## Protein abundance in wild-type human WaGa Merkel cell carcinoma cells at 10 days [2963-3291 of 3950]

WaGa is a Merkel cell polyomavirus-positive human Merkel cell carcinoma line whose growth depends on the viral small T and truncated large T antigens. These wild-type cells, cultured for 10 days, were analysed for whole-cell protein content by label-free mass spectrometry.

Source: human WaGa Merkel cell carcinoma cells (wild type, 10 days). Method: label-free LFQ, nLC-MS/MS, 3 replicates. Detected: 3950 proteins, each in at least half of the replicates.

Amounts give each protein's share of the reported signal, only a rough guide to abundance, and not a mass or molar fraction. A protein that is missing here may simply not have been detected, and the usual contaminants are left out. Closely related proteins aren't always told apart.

2963. SAMD1 (Sterile alpha motif domain-containing protein 1)	16 ppm
2964. UHRF2 (E3 ubiquitin-protein ligase UHRF2)	16 ppm
2965. SMAD2/SMAD3 (Mothers against decapentaplegic homolog 2)	16 ppm
2966. MAD2L1 (Mitotic spindle assembly checkpoint protein MAD2A)	16 ppm
2967. XRN1 (5'-3' exoribonuclease 1)	16 ppm
2968. SMC6 (Structural maintenance of chromosomes protein 6)	16 ppm
2969. UBE2S (Ubiquitin-conjugating enzyme E2 S)	16 ppm
2970. EED (Polycomb protein EED)	16 ppm
2971. PYM1 (Partner of Y14 and mago)	16 ppm
2972. SRBD1 (S1 RNA-binding domain-containing protein 1)	16 ppm
2973. REPS1 (RalBP1-associated Eps domain-containing protein 1)	16 ppm
2974. ZKSCAN1 (Zinc finger protein with KRAB and SCAN domains 1)	16 ppm
2975. COMMD3 (COMM domain-containing protein 3)	16 ppm
2976. RIDA (2-iminobutanoate/2-iminopropanoate deaminase)	16 ppm
2977. INTS4 (Integrator complex subunit 4)	16 ppm
2978. RBBP5 (Retinoblastoma-binding protein 5)	16 ppm
2979. VPS25 (Vacuolar protein-sorting-associated protein 25)	16 ppm
2980. PPT2 (Lysosomal thioesterase PPT2)	16 ppm
2981. ZC3H13 (Zinc finger CCCH domain-containing protein 13)	16 ppm
2982. STK26 (Serine/threonine-protein kinase 26)	16 ppm
2983. HMOX1 (Heme oxygenase 1)	16 ppm
2984. ELOVL5 (Very long chain fatty acid elongase 5)	16 ppm
2985. RFX3 (Transcription factor RFX3)	16 ppm
2986. PDLIM3 (PDZ and LIM domain protein 3)	16 ppm
2987. SIRT5 (NAD-dependent protein deacylase sirtuin-5, mitochondrial)	16 ppm
2988. URI1 (Unconventional prefoldin RPB5 interactor 1)	16 ppm
2989. PREPL (Prolyl endopeptidase-like)	16 ppm
2990. GEMIN2 (Gem-associated protein 2)	16 ppm
2991. SYAP1 (Synapse-associated protein 1)	16 ppm
2992. CCP110 (Centriolar coiled-coil protein of 110 kDa)	16 ppm
2993. ZMYM4 (Zinc finger MYM-type protein 4)	16 ppm
2994. SREK1 (Splicing regulatory glutamine/lysine-rich protein 1)	16 ppm
2995. GEMIN4 (Gem-associated protein 4)	16 ppm
2996. UBE2T (Ubiquitin-conjugating enzyme E2 T)	16 ppm
2997. CCNK (Cyclin-K)	16 ppm
2998. WASHC5 (WASH complex subunit 5)	16 ppm
2999. KRR1 (KRR1 small subunit processome component homolog)	16 ppm
3000. NDUFA2 (NADH dehydrogenase [ubiquinone] 1 alpha subcomplex subunit 2)	16 ppm
3001. STAG1 (Cohesin subunit SA-1)	16 ppm
3002. ARHGAP5 (Rho GTPase-activating protein 5)	16 ppm
3003. DNAJC10 (DnaJ homolog subfamily C member 10)	16 ppm
3004. RP2 (Protein XRP2)	16 ppm
3005. TBC1D17 (TBC1 domain family member 17)	16 ppm
3006. CDC16 (Cell division cycle protein 16 homolog)	16 ppm
3007. UBE2E1 (Ubiquitin-conjugating enzyme E2 E1)	16 ppm
3008. AP2S1 (AP-2 complex subunit sigma)	16 ppm
3009. DCAF13 (DDB1- and CUL4-associated factor 13)	16 ppm
3010. DHX38 (Pre-mRNA-splicing factor ATP-dependent RNA helicase PRP16)	16 ppm
3011. NUBP1 (Cytosolic Fe-S cluster assembly factor NUBP1)	16 ppm
3012. SRGAP1 (SLIT-ROBO Rho GTPase-activating protein 1)	16 ppm
3013. BABAM2 (BRISC and BRCA1-A complex member 2)	15 ppm
3014. HS2ST1 (Heparan sulfate 2-O-sulfotransferase 1)	15 ppm
3015. DHCR24 (Delta(24)-sterol reductase)	15 ppm
3016. RPS6KB1 (Ribosomal protein S6 kinase beta-1)	15 ppm
3017. RIOX2 (Ribosomal oxygenase 2)	15 ppm
3018. SETD1A (Histone-lysine N-methyltransferase SETD1A)	15 ppm
3019. PPID (Peptidyl-prolyl cis-trans isomerase D)	15 ppm
3020. DAAM1 (Disheveled-associated activator of morphogenesis 1)	15 ppm
3021. APP (Amyloid-beta precursor protein)	15 ppm
3022. ALKBH5 (RNA demethylase ALKBH5)	15 ppm
3023. TBC1D23 (TBC1 domain family member 23)	15 ppm
3024. IRF2BPL (Probable E3 ubiquitin-protein ligase IRF2BPL)	15 ppm
3025. BAZ1B (Tyrosine-protein kinase BAZ1B)	15 ppm
3026. DERL2 (Derlin-2)	15 ppm
3027. MOB4 (MOB-like protein phocein)	15 ppm
3028. P4HA1 (Prolyl 4-hydroxylase subunit alpha-1)	15 ppm
3029. ZFAND1 (AN1-type zinc finger protein 1)	15 ppm
3030. AP1M2 (AP-1 complex subunit mu-2)	15 ppm
3031. IGBP1 (Immunoglobulin-binding protein 1)	15 ppm
3032. ARL6IP6 (ADP-ribosylation factor-like protein 6-interacting protein 6)	15 ppm
3033. RRP1 (Ribosomal RNA processing protein 1 homolog A)	15 ppm
3034. CLN6 (Ceroid-lipofuscinosis neuronal protein 6)	15 ppm
3035. NEFH (Neurofilament heavy polypeptide)	15 ppm
3036. TMED1 (Transmembrane emp24 domain-containing protein 1)	15 ppm
3037. TTC5 (Tetratricopeptide repeat protein 5)	15 ppm
3038. UTP20 (Small subunit processome component 20 homolog)	15 ppm
3039. ABCD3 (ATP-binding cassette sub-family D member 3)	15 ppm
3040. ABCB7 (Iron-sulfur clusters transporter ABCB7, mitochondrial)	15 ppm
3041. MFN2 (Mitofusin-2)	15 ppm
3042. NOSIP (Nitric oxide synthase-interacting protein)	15 ppm
3043. MED18 (Mediator of RNA polymerase II transcription subunit 18)	15 ppm
3044. TIMMDC1 (Complex I assembly factor TIMMDC1, mitochondrial)	15 ppm
3045. PIK3CA (Phosphatidylinositol 4,5-bisphosphate 3-kinase catalytic subunit alpha isoform)	15 ppm
3046. DAXX (Death domain-associated protein 6)	15 ppm
3047. TACO1 (Translational activator of cytochrome c oxidase 1)	15 ppm
3048. YME1L1 (ATP-dependent zinc metalloprotease YME1L1)	15 ppm
3049. DAGLB (Diacylglycerol lipase-beta)	15 ppm
3050. MFF (Mitochondrial fission factor)	15 ppm
3051. ORC4 (Origin recognition complex subunit 4)	15 ppm
3052. GET4 (Golgi to ER traffic protein 4 homolog)	15 ppm
3053. PTGR2 (Prostaglandin reductase 2)	15 ppm
3054. RABEP1 (Rab GTPase-binding effector protein 1)	15 ppm
3055. TOM1 (Target of Myb1 membrane trafficking protein)	15 ppm
3056. CAAP1 (Caspase activity and apoptosis inhibitor 1)	15 ppm
3057. ZMYM3 (Zinc finger MYM-type protein 3)	15 ppm
3058. ZNF24 (Zinc finger protein 24)	15 ppm
3059. INTS2 (Integrator complex subunit 2)	15 ppm
3060. GAK (Cyclin-G-associated kinase)	15 ppm
3061. MPHOSPH6 (M-phase phosphoprotein 6)	15 ppm
3062. ERGIC1 (Endoplasmic reticulum-Golgi intermediate compartment protein 1)	15 ppm
3063. EHMT1 (Histone-lysine N-methyltransferase EHMT1)	15 ppm
3064. MRPL11 (Large ribosomal subunit protein uL11m)	15 ppm
3065. MNX1 (Motor neuron and pancreas homeobox protein 1)	15 ppm
3066. HMGCL (Hydroxymethylglutaryl-CoA lyase, mitochondrial)	15 ppm
3067. CCDC22 (Coiled-coil domain-containing protein 22)	15 ppm
3068. PAXX (Protein PAXX)	15 ppm
3069. ATP2B1 (Plasma membrane calcium-transporting ATPase 1)	15 ppm
3070. BMI1 (Polycomb complex protein BMI-1)	15 ppm
3071. DHRS7B (Dehydrogenase/reductase SDR family member 7B)	15 ppm
3072. ACTR10 (Actin-related protein 10)	15 ppm
3073. WASHC2A/WASHC2C (WASH complex subunit 2A)	15 ppm
3074. MED4 (Mediator of RNA polymerase II transcription subunit 4)	15 ppm
3075. P3H1 (Prolyl 3-hydroxylase 1)	15 ppm
3076. XPO4 (Exportin-4)	15 ppm
3077. NHLRC2 (NHL repeat-containing protein 2)	15 ppm
3078. MPHOSPH10 (U3 small nucleolar ribonucleoprotein protein MPP10)	15 ppm
3079. ERCC1 (DNA excision repair protein ERCC-1)	15 ppm
3080. SFXN2 (Sideroflexin-2)	15 ppm
3081. VPS33A (Vacuolar protein sorting-associated protein 33A)	15 ppm
3082. DCTN4 (Dynactin subunit 4)	14 ppm
3083. SENP3 (Sentrin-specific protease 3)	14 ppm
3084. MLLT11 (Protein AF1q)	14 ppm
3085. DHX8 (ATP-dependent RNA helicase DHX8)	14 ppm
3086. JAG2 (Protein jagged-2)	14 ppm
3087. STRIP1 (Striatin-interacting protein 1)	14 ppm
3088. FNBP4 (Formin-binding protein 4)	14 ppm
3089. SIGIRR (Single Ig IL-1-related receptor)	14 ppm
3090. PPP4R3B (Serine/threonine-protein phosphatase 4 regulatory subunit 3B)	14 ppm
3091. TAPT1 (Transmembrane anterior posterior transformation protein 1 homolog)	14 ppm
3092. MRPL18 (Large ribosomal subunit protein uL18m)	14 ppm
3093. SNX12 (Sorting nexin-12)	14 ppm
3094. SRSF4 (Serine/arginine-rich splicing factor 4)	14 ppm
3095. ARFGEF2 (Brefeldin A-inhibited guanine nucleotide-exchange protein 2)	14 ppm
3096. NSMCE3 (Non-structural maintenance of chromosomes element 3 homolog)	14 ppm
3097. USP4 (Ubiquitin carboxyl-terminal hydrolase 4)	14 ppm
3098. RRP8 (Ribosomal RNA-processing protein 8)	14 ppm
3099. SLC33A1 (Acetyl-coenzyme A transporter 1)	14 ppm
3100. RAB23 (Ras-related protein Rab-23)	14 ppm
3101. PRKAG1 (5'-AMP-activated protein kinase subunit gamma-1)	14 ppm
3102. TCEAL5/TCEAL3 (Transcription elongation factor A protein-like 5)	14 ppm
3103. NDUFS6 (NADH dehydrogenase [ubiquinone] iron-sulfur protein 6, mitochondrial)	14 ppm
3104. SCLY (Selenocysteine lyase)	14 ppm
3105. TOR1B (Torsin-1B)	14 ppm
3106. CRYZ (Quinone oxidoreductase)	14 ppm
3107. SLC25A40 (Mitochondrial glutathione transporter SLC25A40)	14 ppm
3108. UBE4A (Ubiquitin conjugation factor E4 A)	14 ppm
3109. SAP18 (Histone deacetylase complex subunit SAP18)	14 ppm
3110. CLDN7 (Claudin-7)	14 ppm
3111. DDX52 (Probable ATP-dependent RNA helicase DDX52)	14 ppm
3112. POGLUT2 (Protein O-glucosyltransferase 2)	14 ppm
3113. NVL (Nuclear valosin-containing protein-like)	14 ppm
3114. POLR3E (DNA-directed RNA polymerase III subunit RPC5)	14 ppm
3115. NCDN (Neurochondrin)	14 ppm
3116. UTP15 (U3 small nucleolar RNA-associated protein 15 homolog)	14 ppm
3117. TBC1D4 (TBC1 domain family member 4)	14 ppm
3118. HDAC3 (Histone deacetylase 3)	14 ppm
3119. EFHD2 (EF-hand domain-containing protein D2)	14 ppm
3120. PRKCA (Protein kinase C alpha type)	14 ppm
3121. PDZRN3 (E3 ubiquitin-protein ligase PDZRN3)	14 ppm
3122. CDC42BPB (Serine/threonine-protein kinase MRCK beta)	14 ppm
3123. ISYNA1 (Inositol-3-phosphate synthase 1)	14 ppm
3124. STX8 (Syntaxin-8)	14 ppm
3125. PDRG1 (p53 and DNA damage-regulated protein 1)	14 ppm
3126. LZTFL1 (Leucine zipper transcription factor-like protein 1)	14 ppm
3127. MT-ND1 (NADH-ubiquinone oxidoreductase chain 1)	14 ppm
3128. FSD1L (FSD1-like protein)	14 ppm
3129. ATL2 (Atlastin-2)	14 ppm
3130. EIF4ENIF1 (Eukaryotic translation initiation factor 4E transporter)	14 ppm
3131. EMC8 (ER membrane protein complex subunit 8)	14 ppm
3132. EMC6 (ER membrane protein complex subunit 6)	14 ppm
3133. PRAF2 (PRA1 family protein 2)	14 ppm
3134. STRN4 (Striatin-4)	14 ppm
3135. SHOC2 (Leucine-rich repeat protein SHOC-2)	14 ppm
3136. INSR (Insulin receptor)	14 ppm
3137. METTL16 (RNA N(6)-adenosine-methyltransferase METTL16)	14 ppm
3138. TXNRD2 (Thioredoxin reductase 2, mitochondrial)	14 ppm
3139. MTHFS (5-formyltetrahydrofolate cyclo-ligase)	14 ppm
3140. ORC5 (Origin recognition complex subunit 5)	14 ppm
3141. NDUFAF4 (NADH dehydrogenase [ubiquinone] 1 alpha subcomplex assembly factor 4)	14 ppm
3142. HSD17B7 (3-keto-steroid reductase/17-beta-hydroxysteroid dehydrogenase 7)	14 ppm
3143. SLC4A7 (Sodium bicarbonate cotransporter 3)	14 ppm
3144. C19orf47 (Uncharacterized protein C19orf47)	14 ppm
3145. NUDT14 (Uridine diphosphate glucose pyrophosphatase NUDT14)	14 ppm
3146. THAP11 (THAP domain-containing protein 11)	14 ppm
3147. NFIX (Nuclear factor 1 X-type)	14 ppm
3148. PSMG3 (Proteasome assembly chaperone 3)	14 ppm
3149. CLIP2 (CAP-Gly domain-containing linker protein 2)	13 ppm
3150. TSSC4 (U5 small nuclear ribonucleoprotein TSSC4)	13 ppm
3151. DLG3 (Disks large homolog 3)	13 ppm
3152. SMARCA2 (SWI/SNF-related matrix-associated actin-dependent regulator of chromatin subfamily A member 2)	13 ppm
3153. RAP1A (Ras-related protein Rap-1A)	13 ppm
3154. GSTM2 (Glutathione S-transferase Mu 2)	13 ppm
3155. MORC2 (ATPase MORC2)	13 ppm
3156. CERT1 (Ceramide transfer protein)	13 ppm
3157. DOCK10 (Dedicator of cytokinesis protein 10)	13 ppm
3158. CTSA (Lysosomal protective protein)	13 ppm
3159. FAM210B (Protein FAM210B, mitochondrial)	13 ppm
3160. CNOT11 (CCR4-NOT transcription complex subunit 11)	13 ppm
3161. RPS6KA3 (Ribosomal protein S6 kinase alpha-3)	13 ppm
3162. ARID2 (AT-rich interactive domain-containing protein 2)	13 ppm
3163. MORF4L1 (Mortality factor 4-like protein 1)	13 ppm
3164. BPTF (Nucleosome-remodeling factor subunit BPTF)	13 ppm
3165. SATB1 (DNA-binding protein SATB1)	13 ppm
3166. MCU (Calcium uniporter protein, mitochondrial)	13 ppm
3167. USP8 (Ubiquitin carboxyl-terminal hydrolase 8)	13 ppm
3168. UCK2 (Uridine-cytidine kinase 2)	13 ppm
3169. NCK2 (Cytoplasmic protein NCK2)	13 ppm
3170. TTI1 (TELO2-interacting protein 1 homolog)	13 ppm
3171. TRIM24 (Transcription intermediary factor 1-alpha)	13 ppm
3172. TUBGCP4 (Gamma-tubulin complex component 4)	13 ppm
3173. MAPKAPK5 (MAP kinase-activated protein kinase 5)	13 ppm
3174. GSE1 (Genetic suppressor element 1)	13 ppm
3175. NUB1 (NEDD8 ultimate buster 1)	13 ppm
3176. ORC2 (Origin recognition complex subunit 2)	13 ppm
3177. ATOX1 (Copper transport protein ATOX1)	13 ppm
3178. NUDT19 (Acyl-coenzyme A diphosphatase NUDT19)	13 ppm
3179. HLA-C (HLA class I histocompatibility antigen, C alpha chain)	13 ppm
3180. VPS26C (Vacuolar protein sorting-associated protein 26C)	13 ppm
3181. DHX29 (ATP-dependent RNA helicase DHX29)	13 ppm
3182. PIK3R4 (Phosphoinositide 3-kinase regulatory subunit 4)	13 ppm
3183. COMMD2 (COMM domain-containing protein 2)	13 ppm
3184. TRAPPC8 (Trafficking protein particle complex subunit 8)	13 ppm
3185. CGGBP1 (CGG triplet repeat-binding protein 1)	13 ppm
3186. HMCES (Abasic site processing protein HMCES)	13 ppm
3187. C11orf98 (Uncharacterized protein C11orf98)	13 ppm
3188. PPP2R2A (Serine/threonine-protein phosphatase 2A 55 kDa regulatory subunit B alpha isoform)	13 ppm
3189. ARFGAP1 (ADP-ribosylation factor GTPase-activating protein 1)	13 ppm
3190. LETMD1 (LETM1 domain-containing protein 1)	13 ppm
3191. THNSL1 (Threonine synthase-like 1)	13 ppm
3192. SPNS1 (Protein spinster homolog 1)	13 ppm
3193. SHC1 (SHC-transforming protein 1)	13 ppm
3194. PCYT2 (Ethanolamine-phosphate cytidylyltransferase)	13 ppm
3195. GPATCH8 (G patch domain-containing protein 8)	13 ppm
3196. VPS11 (Vacuolar protein sorting-associated protein 11 homolog)	13 ppm
3197. CCDC12 (Coiled-coil domain-containing protein 12)	13 ppm
3198. MCRIP1 (Mapk-regulated corepressor-interacting protein 1)	13 ppm
3199. MED17 (Mediator of RNA polymerase II transcription subunit 17)	13 ppm
3200. POLR3B (DNA-directed RNA polymerase III subunit RPC2)	13 ppm
3201. SP3 (Transcription factor Sp3)	13 ppm
3202. RMDN3 (Regulator of microtubule dynamics protein 3)	13 ppm
3203. AKAP17A (A-kinase anchor protein 17A)	13 ppm
3204. ZNF830 (Zinc finger protein 830)	13 ppm
3205. TMX2 (Thioredoxin-related transmembrane protein 2)	13 ppm
3206. CSK (Tyrosine-protein kinase CSK)	13 ppm
3207. STIM1 (Stromal interaction molecule 1)	13 ppm
3208. DMAP1 (DNA methyltransferase 1-associated protein 1)	13 ppm
3209. SAP30 (Histone deacetylase complex subunit SAP30)	13 ppm
3210. VEZF1 (Vascular endothelial zinc finger 1)	13 ppm
3211. NECTIN1 (Nectin-1)	13 ppm
3212. NOL6 (Nucleolar protein 6)	13 ppm
3213. ROCK1 (Rho-associated protein kinase 1)	13 ppm
3214. SMG9 (Nonsense-mediated mRNA decay factor SMG9)	13 ppm
3215. ANAPC1 (Anaphase-promoting complex subunit 1)	13 ppm
3216. NAXD (ATP-dependent (S)-NAD(P)H-hydrate dehydratase)	13 ppm
3217. YIPF5 (Protein YIPF5)	13 ppm
3218. TRAPPC5 (Trafficking protein particle complex subunit 5)	13 ppm
3219. SNAP29 (Synaptosomal-associated protein 29)	13 ppm
3220. RNF31 (E3 ubiquitin-protein ligase RNF31)	13 ppm
3221. COA7 (Cytochrome c oxidase assembly factor 7)	13 ppm
3222. VPS39 (Vam6/Vps39-like protein)	12 ppm
3223. NAT14 (Probable N-acetyltransferase 14)	12 ppm
3224. ALAD (Delta-aminolevulinic acid dehydratase)	12 ppm
3225. SPG7 (Mitochondrial inner membrane m-AAA protease component paraplegin)	12 ppm
3226. DCAF8 (DDB1- and CUL4-associated factor 8)	12 ppm
3227. SLC25A25 (Mitochondrial adenyl nucleotide antiporter SLC25A25)	12 ppm
3228. ACAD8 (Isobutyryl-CoA dehydrogenase, mitochondrial)	12 ppm
3229. SPR (Sepiapterin reductase)	12 ppm
3230. PCBP4 (Poly(rC)-binding protein 4)	12 ppm
3231. ACTR5 (Actin-related protein 5)	12 ppm
3232. GDPD1 (Lysophospholipase D GDPD1)	12 ppm
3233. SDAD1 (Protein SDA1 homolog)	12 ppm
3234. TESC (Calcineurin B homologous protein 3)	12 ppm
3235. ACAA1 (3-ketoacyl-CoA thiolase, peroxisomal)	12 ppm
3236. NAGLU (Alpha-N-acetylglucosaminidase)	12 ppm
3237. TRMT1 (tRNA (guanine(26)-N(2))-dimethyltransferase)	12 ppm
3238. KIAA2013 (Uncharacterized protein KIAA2013)	12 ppm
3239. TJP1 (Tight junction protein 1)	12 ppm
3240. PSMG4 (Proteasome assembly chaperone 4)	12 ppm
3241. STEAP3 (Metalloreductase STEAP3)	12 ppm
3242. POLE2 (DNA polymerase epsilon subunit 2)	12 ppm
3243. CHTF18 (Chromosome transmission fidelity protein 18 homolog)	12 ppm
3244. ZPR1 (Zinc finger protein ZPR1)	12 ppm
3245. ABHD17B (Alpha/beta hydrolase domain-containing protein 17B)	12 ppm
3246. MRPL24 (Large ribosomal subunit protein uL24m)	12 ppm
3247. UNK (RING finger protein unkempt homolog)	12 ppm
3248. CUX1 (Protein CASP)	12 ppm
3249. MAPK8/MAPK10 (Mitogen-activated protein kinase 8)	12 ppm
3250. PMS1 (PMS1 protein homolog 1)	12 ppm
3251. ASPH (Aspartyl/asparaginyl beta-hydroxylase)	12 ppm
3252. PEX5L (PEX5-related protein)	12 ppm
3253. SCFD2 (Sec1 family domain-containing protein 2)	12 ppm
3254. LSM12 (Protein LSM12)	12 ppm
3255. RAMAC (RNA guanine-N7 methyltransferase activating subunit)	12 ppm
3256. PAXIP1 (PAX-interacting protein 1)	12 ppm
3257. MRPL9 (Large ribosomal subunit protein bL9m)	12 ppm
3258. GOSR2 (Golgi SNAP receptor complex member 2)	12 ppm
3259. HSD17B8 ((3R)-3-hydroxyacyl-CoA dehydrogenase)	12 ppm
3260. IGFBP5 (Insulin-like growth factor-binding protein 5)	12 ppm
3261. CBX1 (Chromobox protein homolog 1)	12 ppm
3262. PPP2R1B (Serine/threonine-protein phosphatase 2A 65 kDa regulatory subunit A beta isoform)	12 ppm
3263. CIAO2B (Cytosolic iron-sulfur assembly component 2B)	12 ppm
3264. NDC1 (Nucleoporin NDC1)	12 ppm
3265. SKIC3 (Superkiller complex protein 3)	12 ppm
3266. NUMBL (Numb-like protein)	12 ppm
3267. RUSF1 (RUS family member 1)	12 ppm
3268. COA6 (Cytochrome c oxidase assembly factor 6 homolog)	12 ppm
3269. CA9 (Carbonic anhydrase 9)	12 ppm
3270. PWP2 (Periodic tryptophan protein 2 homolog)	12 ppm
3271. CADM2 (Cell adhesion molecule 2)	12 ppm
3272. CCNL1 (Cyclin-L1)	12 ppm
3273. MAN2B2 (Epididymis-specific alpha-mannosidase)	12 ppm
3274. KHK (Ketohexokinase)	12 ppm
3275. TOP3B (DNA topoisomerase 3-beta-1)	12 ppm
3276. MRPS2 (Small ribosomal subunit protein uS2m)	12 ppm
3277. URB2 (Unhealthy ribosome biogenesis protein 2 homolog)	12 ppm
3278. WDR3 (WD repeat-containing protein 3)	12 ppm
3279. RAB25 (Ras-related protein Rab-25)	12 ppm
3280. SH3BGR (SH3 domain-binding glutamic acid-rich protein)	12 ppm
3281. NFATC2IP (NFATC2-interacting protein)	12 ppm
3282. UBXN6 (UBX domain-containing protein 6)	12 ppm
3283. UBR1 (E3 ubiquitin-protein ligase UBR1)	12 ppm
3284. TIGAR (Fructose-2,6-bisphosphatase TIGAR)	12 ppm
3285. ZNF384 (Zinc finger protein 384)	12 ppm
3286. MTFP1 (Mitochondrial fission process protein 1)	12 ppm
3287. RIPK1 (Receptor-interacting serine/threonine-protein kinase 1)	12 ppm
3288. PUS1 (Pseudouridylate synthase 1 homolog)	12 ppm
3289. MED27 (Mediator of RNA polymerase II transcription subunit 27)	12 ppm
3290. TAF9/TAF9B (Transcription initiation factor TFIID subunit 9)	11 ppm
3291. NT5C3A (Cytosolic 5'-nucleotidase 3A)	11 ppm